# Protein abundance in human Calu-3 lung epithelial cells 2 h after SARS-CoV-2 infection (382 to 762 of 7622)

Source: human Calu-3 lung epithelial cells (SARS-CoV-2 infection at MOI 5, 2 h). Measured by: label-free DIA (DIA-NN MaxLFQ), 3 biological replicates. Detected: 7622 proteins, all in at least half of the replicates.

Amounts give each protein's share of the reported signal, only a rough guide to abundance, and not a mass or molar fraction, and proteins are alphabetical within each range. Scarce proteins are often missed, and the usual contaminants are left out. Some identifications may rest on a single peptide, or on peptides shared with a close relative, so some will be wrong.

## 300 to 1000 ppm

| gene | protein id | name |
| --- | --- | --- |
| ACACA | Q13085 | Acetyl-CoA carboxylase 1 |
| ACADVL | P49748 | Very long-chain specific acyl-CoA dehydrogenase, mitochondrial |
| ACLY | P53396 | ATP-citrate synthase |
| ACO2 | Q99798 | Aconitate hydratase, mitochondrial |
| ACOT13 | Q9NPJ3 | Acyl-coenzyme A thioesterase 13 |
| ADH7 | P40394 | All-trans-retinol dehydrogenase [NAD(+)] ADH7 |
| ADRM1 | Q16186 | Proteasomal ubiquitin receptor ADRM1 |
| AHSA1 | O95433 | Activator of 90 kDa heat shock protein ATPase homolog 1 |
| AKR1B1 | P15121 | Aldo-keto reductase family 1 member B1 |
| ALDH2 | P05091 | Aldehyde dehydrogenase, mitochondrial |
| ALDH7A1 | P49419 | Alpha-aminoadipic semialdehyde dehydrogenase |
| ANP32B | Q92688 | Acidic leucine-rich nuclear phosphoprotein 32 family member B |
| ANXA7 | P20073 | Annexin A7 |
| APEX1 | P27695 | DNA repair nuclease/redox regulator APEX1 |
| APOL2 | Q9BQE5 | Apolipoprotein L2 |
| ARF4 | P18085 | ADP-ribosylation factor 4 |
| ARPC5 | O15511 | Actin-related protein 2/3 complex subunit 5 |
| ASAH1 | Q13510 | Acid ceramidase |
| ATP5PD | O75947 | ATP synthase peripheral stalk subunit d, mitochondrial |
| ATP5PO | P48047 | ATP synthase peripheral stalk subunit OSCP, mitochondrial |
| BZW2 | Q9Y6E2 | eIF5-mimic protein 1 |
| CACYBP | Q9HB71 | Calcyclin-binding protein |
| CAND1 | Q86VP6 | Cullin-associated NEDD8-dissociated protein 1 |
| CAPG | P40121 | Macrophage-capping protein |
| CAPN1 | P07384 | Calpain-1 catalytic subunit |
| CAPZA1 | P52907 | F-actin-capping protein subunit alpha-1 |
| CAPZA2 | P47755 | F-actin-capping protein subunit alpha-2 |
| CAPZB | P47756 | F-actin-capping protein subunit beta |
| CAST | P20810 | Calpastatin |
| CBR1 | P16152 | Carbonyl reductase [NADPH] 1 |
| CDH1 | P12830 | Cadherin-1 |
| CDV3 | Q9UKY7 | Protein CDV3 homolog |
| COPB2 | P35606 | Coatomer subunit beta' |
| COX6C | P09669 | Cytochrome c oxidase subunit 6C |
| COX7A2 | P14406 | Cytochrome c oxidase subunit 7A2, mitochondrial |
| CPNE1 | Q99829 | Copine-1 |
| CSTB | P04080 | Cystatin-B |
| CTNNA1 | P35221 | Catenin alpha-1 |
| CTNND1 | O60716 | Catenin delta-1 |
| CTSB | P07858 | Cathepsin B |
| DAD1 | P61803 | Dolichyl-diphosphooligosaccharide--protein glycosyltransferase subunit DAD1 |
| DARS1 | P14868 | Aspartate--tRNA ligase, cytoplasmic |
| DBN1 | Q16643 | Drebrin |
| DDX17 | Q92841 | Probable ATP-dependent RNA helicase DDX17 |
| DDX21 | Q9NR30 | Nucleolar RNA helicase 2 |
| DDX39B | Q13838 | Spliceosome RNA helicase DDX39B |
| DDX3X | O00571 | ATP-dependent RNA helicase DDX3X |
| DHCR7 | Q9UBM7 | 7-dehydrocholesterol reductase |
| DHX15 | O43143 | ATP-dependent RNA helicase DHX15 |
| DLST | P36957 | Dihydrolipoyllysine-residue succinyltransferase component of 2-oxoglutarate dehydrogenase complex, mitochondrial |
| DYNC1H1 | Q14204 | Cytoplasmic dynein 1 heavy chain 1 |
| ECI1 | P42126 | Enoyl-CoA delta isomerase 1, mitochondrial |
| EIF2S1 | P05198 | Eukaryotic translation initiation factor 2 subunit 1 |
| EIF2S2 | P20042 | Eukaryotic translation initiation factor 2 subunit 2 |
| EIF3A | Q14152 | Eukaryotic translation initiation factor 3 subunit A |
| EIF3B | P55884 | Eukaryotic translation initiation factor 3 subunit B |
| EIF4A2 | Q14240 | Eukaryotic initiation factor 4A-II |
| EIF4B | P23588 | Eukaryotic translation initiation factor 4B |
| EIF4G1 | Q04637 | Eukaryotic translation initiation factor 4 gamma 1 |
| EIF4H | Q15056 | Eukaryotic translation initiation factor 4H |
| EIF5 | P55010 | Eukaryotic translation initiation factor 5 |
| ENSA | O43768 | Alpha-endosulfine |
| EPB41L1 | Q9H4G0 | Band 4.1-like protein 1 |
| EPRS1 | P07814 | Bifunctional glutamate/proline--tRNA ligase |
| ERO1A | Q96HE7 | ERO1-like protein alpha |
| ETF1 | P62495 | Eukaryotic peptide chain release factor subunit 1 |
| EWSR1 | Q01844 | RNA-binding protein EWS |
| FAM3C | Q92520 | Protein FAM3C |
| FAU | P62861 | Ubiquitin-like FUBI-ribosomal protein eS30 fusion protein |
| FCRLA | Q7L513 | Fc receptor-like A |
| FKBP1A | P62942 | Peptidyl-prolyl cis-trans isomerase FKBP1A |
| FKBP4 | Q02790 | Peptidyl-prolyl cis-trans isomerase FKBP4 |
| FLNB | O75369 | Filamin-B |
| FUBP1 | Q96AE4 | Far upstream element-binding protein 1 |
| G3BP1 | Q13283 | Ras GTPase-activating protein-binding protein 1 |
| GFUS | Q13630 | GDP-L-fucose synthase |
| GMPS | P49915 | GMP synthase [glutamine-hydrolyzing] |
| GPRC5A | Q8NFJ5 | Retinoic acid-induced protein 3 |
| GSPT1 | P15170 | Eukaryotic peptide chain release factor GTP-binding subunit ERF3A |
| HACD3 | Q9P035 | Very-long-chain (3R)-3-hydroxyacyl-CoA dehydratase 3 |
| HEXB | P07686 | Beta-hexosaminidase subunit beta |
| HIBADH | P31937 | 3-hydroxyisobutyrate dehydrogenase, mitochondrial |
| HLA-A | P04439 | HLA class I histocompatibility antigen, A alpha chain |
| HMGB1 | P09429 | High mobility group protein B1 |
| HMGCS1 | Q01581 | Hydroxymethylglutaryl-CoA synthase, cytoplasmic |
| HNRNPDL | O14979 | Heterogeneous nuclear ribonucleoprotein D-like |
| HNRNPR | O43390 | Heterogeneous nuclear ribonucleoprotein R |
| HPRT1 | P00492 | Hypoxanthine-guanine phosphoribosyltransferase |
| ICAM1 | P05362 | Intercellular adhesion molecule 1 |
| IDH2 | P48735 | Isocitrate dehydrogenase [NADP], mitochondrial |
| IGF2BP3 | O00425 | Insulin-like growth factor 2 mRNA-binding protein 3 |
| IL18 | Q14116 | Interleukin-18 |
| ILF2 | Q12905 | Interleukin enhancer-binding factor 2 |
| ILF3 | Q12906 | Interleukin enhancer-binding factor 3 |
| IMMT | Q16891 | MICOS complex subunit MIC60 |
| JPT1 | Q9UK76 | Jupiter microtubule associated homolog 1 |
| KARS1 | Q15046 | Lysine--tRNA ligase |
| KHDRBS1 | Q07666 | KH domain-containing, RNA-binding, signal transduction-associated protein 1 |
| LAD1 | O00515 | Ladinin-1 |
| LAMP2 | P13473 | Lysosome-associated membrane glycoprotein 2 |
| LPP | Q93052 | Lipoma-preferred partner |
| LTA4H | P09960 | Leukotriene A-4 hydrolase |
| MAL2 | Q969L2 | Protein MAL2 |
| MAP4 | P27816 | Microtubule-associated protein 4 |
| MAPRE1 | Q15691 | Microtubule-associated protein RP/EB family member 1 |
| MARCKSL1 | P49006 | MARCKS-related protein |
| MAT2A | P31153 | S-adenosylmethionine synthase isoform type-2 |
| MBOAT7 | Q96N66 | Membrane-bound acylglycerophosphatidylinositol O-acyltransferase MBOAT7 |
| MCTS1 | Q9ULC4 | Malignant T-cell-amplified sequence 1 |
| MGST3 | O14880 | Glutathione S-transferase 3, mitochondrial |
| MRTO4 | Q9UKD2 | mRNA turnover protein 4 homolog |
| MSN | P26038 | Moesin |
| MTHFD1 | P11586 | C-1-tetrahydrofolate synthase, cytoplasmic |
| MYADM | Q96S97 | Myeloid-associated differentiation marker |
| MYH14 | Q7Z406 | Myosin-14 |
| MYOF | Q9NZM1 | Myoferlin |
| NAP1L1 | P55209 | Nucleosome assembly protein 1-like 1 |
| NAPA | P54920 | Alpha-soluble NSF attachment protein |
| NAXE | Q8NCW5 | NAD(P)H-hydrate epimerase |
| NDUFS3 | O75489 | NADH dehydrogenase [ubiquinone] iron-sulfur protein 3, mitochondrial |
| NDUFV2 | P19404 | NADH dehydrogenase [ubiquinone] flavoprotein 2, mitochondrial |
| NHERF1 | O14745 | Na(+)/H(+) exchange regulatory cofactor NHE-RF1 |
| NIPSNAP1 | Q9BPW8 | Protein NipSnap homolog 1 |
| NIPSNAP2 | O75323 | Protein NipSnap homolog 2 |
| NOP58 | Q9Y2X3 | Nucleolar protein 58 |
| NQO1 | P15559 | NAD(P)H dehydrogenase [quinone] 1 |
| NUCB1 | Q02818 | Nucleobindin-1 |
| NUDC | Q9Y266 | Nuclear migration protein nudC |
| OLA1 | Q9NTK5 | Obg-like ATPase 1 |
| PAFAH1B2 | P68402 | Platelet-activating factor acetylhydrolase IB subunit alpha2 |
| PAICS | P22234 | Bifunctional phosphoribosylaminoimidazole carboxylase/phosphoribosylaminoimidazole succinocarboxamide synthetase |
| PCNA | P12004 | Proliferating cell nuclear antigen |
| PDCD5 | O14737 | Programmed cell death protein 5 |
| PGAM1 | P18669 | Phosphoglycerate mutase 1 |
| PGLS | O95336 | 6-phosphogluconolactonase |
| PGRMC1 | O00264 | Membrane-associated progesterone receptor component 1 |
| PPA1 | Q15181 | Inorganic pyrophosphatase |
| PRDX2 | P32119 | Peroxiredoxin-2 |
| PRMT1 | Q99873 | Protein arginine N-methyltransferase 1 |
| PSMA2 | P25787 | Proteasome subunit alpha type-2 |
| PSMA3 | H0YJ03 | Proteasome subunit alpha type-3 |
| PSMA7 | O14818 | Proteasome subunit alpha type-7 |
| PSMB3 | P49720 | Proteasome subunit beta type-3 |
| PSMB4 | P28070 | Proteasome subunit beta type-4 |
| PSMB6 | P28072 | Proteasome subunit beta type-6 |
| PSMC1 | P62191 | 26S proteasome regulatory subunit 4 |
| PSMC2 | P35998 | 26S proteasome regulatory subunit 7 |
| PSMC6 | P62333 | 26S proteasome regulatory subunit 10B |
| PSMD11 | O00231 | 26S proteasome non-ATPase regulatory subunit 11 |
| PSMD2 | Q13200 | 26S proteasome non-ATPase regulatory subunit 2 |
| PSME2 | Q9UL46 | Proteasome activator complex subunit 2 |
| PSME3 | P61289 | Proteasome activator complex subunit 3 |
| PTBP1 | P26599 | Polypyrimidine tract-binding protein 1 |
| RAB10 | P61026 | Ras-related protein Rab-10 |
| RAB6A | P20340 | Ras-related protein Rab-6A |
| RARS1 | P54136 | Arginine--tRNA ligase, cytoplasmic |
| RBM39 | Q14498 | RNA-binding protein 39 |
| RCC1 | P18754 | Regulator of chromosome condensation |
| RCN1 | Q15293 | Reticulocalbin-1 |
| RNPS1 | Q15287 | RNA-binding protein with serine-rich domain 1 |
| RPL36 | Q9Y3U8 | Large ribosomal subunit protein eL36 |
| RPN2 | P04844 | Dolichyl-diphosphooligosaccharide--protein glycosyltransferase subunit 2 |
| RPS17 | P08708 | Small ribosomal subunit protein eS17 |
| RPS27 | P42677 | Small ribosomal subunit protein eS27 |
| RSL1D1 | O76021 | Ribosomal L1 domain-containing protein 1 |
| SAR1A | Q9NR31 | Small COPII coat GTPase SAR1A |
| SEPTIN8 | Q92599 | Septin-8 |
| SERBP1 | Q8NC51 | SERPINE1 mRNA-binding protein 1 |
| SERPINA3 | P01011 | Alpha-1-antichymotrypsin |
| SERPINB1 | P30740 | Leukocyte elastase inhibitor |
| SERPINB6 | P35237 | Serpin B6 |
| SET | Q01105 | Protein SET |
| SF1 | H7C0N4 | Splicing factor 1 |
| SF3B2 | Q13435 | Splicing factor 3B subunit 2 |
| SF3B3 | Q15393 | Splicing factor 3B subunit 3 |
| SFN | P31947 | 14-3-3 protein sigma |
| SFXN1 | Q9H9B4 | Sideroflexin-1 |
| SH3BGRL3 | Q9H299 | SH3 domain-binding glutamic acid-rich-like protein 3 |
| SKP1 | P63208 | S-phase kinase-associated protein 1 |
| SLC2A1 | P11166 | Solute carrier family 2, facilitated glucose transporter member 1 |
| SNRPD1 | P62314 | Small nuclear ribonucleoprotein Sm D1 |
| SNRPD2 | P62316 | Small nuclear ribonucleoprotein Sm D2 |
| SOD2 | P04179 | Superoxide dismutase [Mn], mitochondrial |
| SQOR | Q9Y6N5 | Sulfide:quinone oxidoreductase, mitochondrial |
| SQSTM1 | Q13501 | Sequestosome-1 |
| SRRM2 | Q9UQ35 | Serine/arginine repetitive matrix protein 2 |
| SRSF2 | Q01130 | Serine/arginine-rich splicing factor 2 |
| SRSF9 | Q13242 | Serine/arginine-rich splicing factor 9 |
| SSR1 | P43307 | Translocon-associated protein subunit alpha |
| STAT1 | P42224 | Signal transducer and activator of transcription 1-alpha/beta |
| SURF4 | O15260 | Surfeit locus protein 4 |
| SYPL1 | Q16563 | Synaptophysin-like protein 1 |
| TARS1 | P26639 | Threonine--tRNA ligase 1, cytoplasmic |
| TFG | Q92734 | Protein TFG |
| TOMM22 | Q9NS69 | Mitochondrial import receptor subunit TOM22 homolog |
| TOMM40 | O96008 | Mitochondrial import receptor subunit TOM40 homolog |
| TOP1 | P11387 | DNA topoisomerase 1 |
| TOP2A | P11388 | DNA topoisomerase 2-alpha |
| TPM1 | P09493 | Tropomyosin alpha-1 chain |
| TUBA1C | Q9BQE3 | Tubulin alpha-1C chain |
| TXNDC12 | O95881 | Thioredoxin domain-containing protein 12 |
| TXNL1 | O43396 | Thioredoxin-like protein 1 |
| TXNRD1 | Q16881 | Thioredoxin reductase 1, cytoplasmic |
| U2AF2 | P26368 | Splicing factor U2AF 65 kDa subunit |
| UBE2I | P63279 | SUMO-conjugating enzyme UBC9 |
| UBE2L3 | P68036 | Ubiquitin-conjugating enzyme E2 L3 |
| UGDH | O60701 | UDP-glucose 6-dehydrogenase |
| UGT1A10 | Q9HAW8 | UDP-glucuronosyltransferase 1A10 |
| UQCRC1 | P31930 | Cytochrome b-c1 complex subunit 1, mitochondrial |
| UQCRC2 | P22695 | Cytochrome b-c1 complex subunit 2, mitochondrial |
| USP14 | P54578 | Ubiquitin carboxyl-terminal hydrolase 14 |
| VAT1 | Q99536 | Synaptic vesicle membrane protein VAT-1 homolog |
| VPS26A | O75436 | Vacuolar protein sorting-associated protein 26A |
| VPS35 | Q96QK1 | Vacuolar protein sorting-associated protein 35 |
| YARS1 | P54577 | Tyrosine--tRNA ligase, cytoplasmic |

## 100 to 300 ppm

| gene name | protein id | name |
| --- | --- | --- |
| ABCE1 | H0Y990 | ATP-binding cassette sub-family E member 1 |
| ACAT1 | P24752 | Acetyl-CoA acetyltransferase, mitochondrial |
| ACAT2 | Q9BWD1 | Acetyl-CoA acetyltransferase, cytosolic |
| ACOT7 | O00154 | Cytosolic acyl coenzyme A thioester hydrolase |
| ACP1 | P24666 | Low molecular weight phosphotyrosine protein phosphatase |
| ADAT1 | H3BP27 | tRNA-specific adenosine deaminase 1 |
| ADSS2 | P30520 | Adenylosuccinate synthetase isozyme 2 |
| AIFM1 | O95831 | Apoptosis-inducing factor 1, mitochondrial |
| AKR1C3 | P42330 | Aldo-keto reductase family 1 member C3 |
| ALYREF | Q86V81 | THO complex subunit 4 |
| ANP32E | Q9BTT0 | Acidic leucine-rich nuclear phosphoprotein 32 family member E |
| ANXA10 | Q9UJ72 | Annexin A10 |
| AP2M1 | Q96CW1 | AP-2 complex subunit mu |
| API5 | Q9BZZ5 | Apoptosis inhibitor 5 |
| ARHGAP1 | Q07960 | Rho GTPase-activating protein 1 |
| ARPC1B | O15143 | Actin-related protein 2/3 complex subunit 1B |
| ARPC2 | O15144 | Actin-related protein 2/3 complex subunit 2 |
| ASPH | Q12797 | Aspartyl/asparaginyl beta-hydroxylase |
| ATP5F1C | P36542 | ATP synthase F(1) complex subunit gamma, mitochondrial |
| ATP5F1D | P30049 | ATP synthase F(1) complex subunit delta, mitochondrial |
| ATP5PB | P24539 | ATP synthase peripheral stalk subunit b, mitochondrial |
| ATXN10 | Q9UBB4 | Ataxin-10 |
| BOLA2 | Q9H3K6 | BolA-like protein 2 |
| BSG | P35613 | Basigin |
| BTF3 | P20290 | Transcription factor BTF3 |
| BUB3 | O43684 | Mitotic checkpoint protein BUB3 |
| BZW1 | Q7L1Q6 | eIF5-mimic protein 2 |
| C1QBP | Q07021 | Complement component 1 Q subcomponent-binding protein, mitochondrial |
| C3 | P01024 | Complement C3 |
| CAPRIN1 | Q14444 | Caprin-1 |
| CCN1 | O00622 | CCN family member 1 |
| CD59 | P13987 | CD59 glycoprotein |
| CDC37 | K7EL68 | Hsp90 co-chaperone Cdc37 |
| CEP290 | O15078 | Centrosomal protein of 290 kDa |
| CLINT1 | Q14677 | Clathrin interactor 1 |
| CLTA | P09496 | Clathrin light chain A |
| CNPY2 | Q9Y2B0 | Protein canopy homolog 2 |
| COMT | P21964 | Catechol O-methyltransferase |
| COPB1 | P53618 | Coatomer subunit beta |
| CORO1B | Q9BR76 | Coronin-1B |
| CORO1C | Q9ULV4 | Coronin-1C |
| COX5A | P20674 | Cytochrome c oxidase subunit 5A, mitochondrial |
| COX5B | P10606 | Cytochrome c oxidase subunit 5B, mitochondrial |
| CTSE | P14091 | Cathepsin E |
| CYB5R3 | P00387 | NADH-cytochrome b5 reductase 3 |
| DDB1 | Q16531 | DNA damage-binding protein 1 |
| DDX6 | P26196 | Probable ATP-dependent RNA helicase DDX6 |
| DERL1 | Q9BUN8 | Derlin-1 |
| DNAJA2 | O60884 | DnaJ homolog subfamily A member 2 |
| DPYSL2 | Q16555 | Dihydropyrimidinase-related protein 2 |
| DSTN | P60981 | Destrin |
| EBP | Q15125 | 3-beta-hydroxysteroid-Delta(8),Delta(7)-isomerase |
| ECHS1 | P30084 | Enoyl-CoA hydratase, mitochondrial |
| EIF3E | P60228 | Eukaryotic translation initiation factor 3 subunit E |
| EIF3F | O00303 | Eukaryotic translation initiation factor 3 subunit F |
| EIF3G | O75821 | Eukaryotic translation initiation factor 3 subunit G |
| EIF3K | Q9UBQ5 | Eukaryotic translation initiation factor 3 subunit K |
| EIF4A3 | P38919 | Eukaryotic initiation factor 4A-III |
| EIF4EBP1 | Q13541 | Eukaryotic translation initiation factor 4E-binding protein 1 |
| EIF5A | P63241 | Eukaryotic translation initiation factor 5A-1 |
| ELAVL1 | Q15717 | ELAV-like protein 1 |
| EMD | P50402 | Emerin |
| EPPK1 | P58107 | Epiplakin |
| ERP44 | Q9BS26 | Endoplasmic reticulum resident protein 44 |
| ESYT1 | Q9BSJ8 | Extended synaptotagmin-1 |
| ETHE1 | O95571 | Persulfide dioxygenase ETHE1, mitochondrial |
| FABP5 | Q01469 | Fatty acid-binding protein 5 |
| FARSB | Q9NSD9 | Phenylalanine--tRNA ligase beta subunit |
| FDFT1 | P37268 | Squalene synthase |
| FEN1 | P39748 | Flap endonuclease 1 |
| FKBP3 | Q00688 | Peptidyl-prolyl cis-trans isomerase FKBP3 |
| FUBP3 | Q96I24 | Far upstream element-binding protein 3 |
| GALNT3 | Q14435 | Polypeptide N-acetylgalactosaminyltransferase 3 |
| GFM1 | Q96RP9 | Elongation factor G, mitochondrial |
| GLRX3 | O76003 | Glutaredoxin-3 |
| GLUD1 | P00367 | Glutamate dehydrogenase 1, mitochondrial |
| GNAS | P63092 | Guanine nucleotide-binding protein G(s) subunit alpha isoforms short |
| GSS | P48637 | Glutathione synthetase |
| HMGB3 | O15347 | High mobility group protein B3 |
| HNRNPH3 | P31942 | Heterogeneous nuclear ribonucleoprotein H3 |
| HSPH1 | Q92598 | Heat shock protein 105 kDa |
| IARS1 | P41252 | Isoleucine--tRNA ligase, cytoplasmic |
| IARS2 | Q9NSE4 | Isoleucine--tRNA ligase, mitochondrial |
| IMPDH2 | P12268 | Inosine-5'-monophosphate dehydrogenase 2 |
| IPO7 | O95373 | Importin-7 |
| ISOC1 | Q96CN7 | Isochorismatase domain-containing protein 1 |
| ITGA3 | P26006 | Integrin alpha-3 |
| JPT2 | Q9H910 | Jupiter microtubule associated homolog 2 |
| KHSRP | Q92945 | Far upstream element-binding protein 2 |
| LBR | Q14739 | Delta(14)-sterol reductase LBR |
| LMNB2 | Q03252 | Lamin-B2 |
| MANF | P55145 | Mesencephalic astrocyte-derived neurotrophic factor |
| MARS1 | P56192 | Methionine--tRNA ligase, cytoplasmic |
| MESD | Q14696 | LRP chaperone MESD |
| MLEC | Q14165 | Malectin |
| MRPL12 | P52815 | Large ribosomal subunit protein bL12m |
| MTAP | Q13126 | S-methyl-5'-thioadenosine phosphorylase |
| MTHFD2 | P13995 | Bifunctional methylenetetrahydrofolate dehydrogenase/cyclohydrolase, mitochondrial |
| MYO6 | Q5JVM0 | Unconventional myosin-VI |
| NANS | Q9NR45 | N-acetylneuraminate-9-phosphate synthase |
| NAPRT | Q6XQN6 | Nicotinate phosphoribosyltransferase |
| NPC2 | P61916 | NPC intracellular cholesterol transporter 2 |
| NSF | P46459 | Vesicle-fusing ATPase |
| NUDT21 | O43809 | Cleavage and polyadenylation specificity factor subunit 5 |
| PACSIN2 | Q9UNF0 | Protein kinase C and casein kinase substrate in neurons protein 2 |
| PDHA1 | P08559 | Pyruvate dehydrogenase E1 component subunit alpha, somatic form, mitochondrial |
| PDLIM1 | O00151 | PDZ and LIM domain protein 1 |
| PDLIM7 | Q9NR12 | PDZ and LIM domain protein 7 |
| PEPD | P12955 | Xaa-Pro dipeptidase |
| PFDN2 | Q9UHV9 | Prefoldin subunit 2 |
| PLPBP | O94903 | Pyridoxal phosphate homeostasis protein |
| PLS3 | P13797 | Plastin-3 |
| PNP | P00491 | Purine nucleoside phosphorylase |
| PRDX4 | Q13162 | Peroxiredoxin-4 |
| PRKDC | P78527 | DNA-dependent protein kinase catalytic subunit |
| PRPF19 | Q9UMS4 | Pre-mRNA-processing factor 19 |
| PSAT1 | Q9Y617 | Phosphoserine aminotransferase |
| PSMC4 | P43686 | 26S proteasome regulatory subunit 6B |
| PSMC5 | P62195 | 26S proteasome regulatory subunit 8 |
| PSMD1 | Q99460 | 26S proteasome non-ATPase regulatory subunit 1 |
| PSMD3 | O43242 | 26S proteasome non-ATPase regulatory subunit 3 |
| PSMD8 | P48556 | 26S proteasome non-ATPase regulatory subunit 8 |
| RAB15 | P59190 | Ras-related protein Rab-15 |
| RAD23B | P54727 | UV excision repair protein RAD23 homolog B |
| RBM3 | P98179 | RNA-binding protein 3 |
| RBM8A | Q9Y5S9 | RNA-binding protein 8A |
| RDH11 | Q8TC12 | Retinol dehydrogenase 11 |
| RNH1 | P13489 | Ribonuclease inhibitor |
| RNPEP | Q9H4A4 | Aminopeptidase B |
| RTN3 | O95197 | Reticulon-3 |
| SAE1 | Q9UBE0 | SUMO-activating enzyme subunit 1 |
| SARNP | P82979 | SAP domain-containing ribonucleoprotein |
| SCARB2 | Q14108 | Lysosome membrane protein 2 |
| SCP2 | P22307 | Sterol carrier protein 2 |
| SEC11A | P67812 | Signal peptidase complex catalytic subunit SEC11A |
| SEC61A1 | P61619 | Protein transport protein Sec61 subunit alpha isoform 1 |
| SEPTIN2 | Q15019 | Septin-2 |
| SEPTIN7 | Q16181 | Septin-7 |
| SERPINB5 | P36952 | Serpin B5 |
| SERPINH1 | P50454 | Serpin H1 |
| SLC1A5 | Q15758 | Neutral amino acid transporter B(0) |
| SLC25A24 | Q6NUK1 | Mitochondrial adenyl nucleotide antiporter SLC25A24 |
| SLC25A6 | P12236 | ADP/ATP translocase 3 |
| SLC7A5 | Q01650 | Large neutral amino acids transporter small subunit 1 |
| SMS | P52788 | Spermine synthase |
| SNRPA1 | P09661 | U2 small nuclear ribonucleoprotein A' |
| SNU13 | P55769 | NHP2-like protein 1 |
| SNX3 | O60493 | Sorting nexin-3 |
| SRSF6 | Q13247 | Serine/arginine-rich splicing factor 6 |
| STT3B | Q8TCJ2 | Dolichyl-diphosphooligosaccharide--protein glycosyltransferase subunit STT3B |
| SUMO1 | P63165 | Small ubiquitin-related modifier 1 |
| TAPBP | O15533 | Tapasin |
| TBCB | Q99426 | Tubulin-folding cofactor B |
| TFAM | Q00059 | Transcription factor A, mitochondrial |
| TM9SF3 | Q9HD45 | Transmembrane 9 superfamily member 3 |
| TM9SF4 | Q92544 | Transmembrane 9 superfamily member 4 |
| TMED2 | Q15363 | Transmembrane emp24 domain-containing protein 2 |
| TMEM97 | Q5BJF2 | Sigma intracellular receptor 2 |
| TMX1 | Q9H3N1 | Thioredoxin-related transmembrane protein 1 |
| TOR1AIP1 | Q5JTV8 | Torsin-1A-interacting protein 1 |
| TSPAN3 | O60637 | Tetraspanin-3 |
| TXNDC5 | Q8NBS9 | Thioredoxin domain-containing protein 5 |
| UGP2 | Q16851 | UTP--glucose-1-phosphate uridylyltransferase |
| UQCR10 | Q9UDW1 | Cytochrome b-c1 complex subunit 9 |
| USP5 | P45974 | Ubiquitin carboxyl-terminal hydrolase 5 |
| VPS29 | Q9UBQ0 | Vacuolar protein sorting-associated protein 29 |